**yfkM (General stress protein 18), Bacillus subtilis**

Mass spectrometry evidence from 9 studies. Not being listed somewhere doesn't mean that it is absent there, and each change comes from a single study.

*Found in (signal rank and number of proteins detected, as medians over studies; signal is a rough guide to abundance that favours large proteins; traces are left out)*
- pellicle biofilm [no. 480 of 2500 (1 study)]
- cultured cells [no. 490 of 1700 (5 studies, 420 to 720)]
- spores [no. 770 of 1800 (1 study)]
- spores and germinating cells [no. 960 of 1500 (1 study)]

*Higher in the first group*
- Bacillus subtilis strain 168 (KM0) cells grown in mineral salt medium | 75 g/L surfactin (10 min) vs untreated | 2.4x (n=3)
- Bacillus subtilis PY79 wild-type cells | 3% ethanol (60 min) vs untreated | 31x (n=3)
- Bacillus subtilis PY79 cells with stop codons in rsbRA and rsbS and deletion of other stressosome components | 3% ethanol (60 min) vs untreated, in rsbRA/rsbS stop-codon strain | 1200x (n=3)
- Bacillus subtilis cultures grown in LB medium at 37 °C | 15 min at 54 °C vs before heat shock, wild type | 5.1x (n=3)
- Bacillus subtilis cultures grown in LB medium at 37 °C | 30 min at 54 °C vs before heat shock, wild type | 7.6x (n=3)
- Bacillus subtilis cultures grown in LB medium at 37 °C | 60 min at 54 °C vs before heat shock, wild type | 3.8x (n=3)
- Bacillus subtilis cultures grown in LB medium at 37 °C | 15 min at 54 °C vs before heat shock, ymcA deletion | 5.9x (n=3); this study has 2 more such comparisons
- Bacillus subtilis 168 cells grown in LB | transition phase vs late exponential phase, wild type | 6x (n=4)
- Bacillus subtilis 168 cells grown in LB | transition phase vs late exponential phase, ymcA deletion | 9.3x (n=4)
- Bacillus subtilis 168 cells grown in LB | transition phase vs late exponential phase, (p)ppGpp0 mutant | 25x (n=4)
- Bacillus subtilis 168 cells grown in LB | transition phase vs late exponential phase, (p)ppGpp0 ymcA double mutant | 23x (n=4)
- Bacillus subtilis 168 cells grown in LB | ymcA deletion vs wild type, late exponential phase | 2.9x (n=4)

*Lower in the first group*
- Bacillus subtilis PY79 cells with stop codons in rsbRA and rsbS and deletion of other stressosome components vs Bacillus subtilis PY79 wild-type cells | rsbRA and rsbS stop codons with other stressosome component deletions vs wild type, untreated | 12x (n=3)
- Bacillus subtilis 168 cells grown in LB | ymcA deletion vs (p)ppGpp0 parent, late exponential phase | 2.5x (n=4)
- pellicle biofilm of Bacillus subtilis NCIB 3610 | 20 h vs 8 h of biofilm growth | 5.9x (n=3)
- pellicle biofilm of Bacillus subtilis NCIB 3610 | 32 h vs 8 h of biofilm growth | 2.6x (n=3)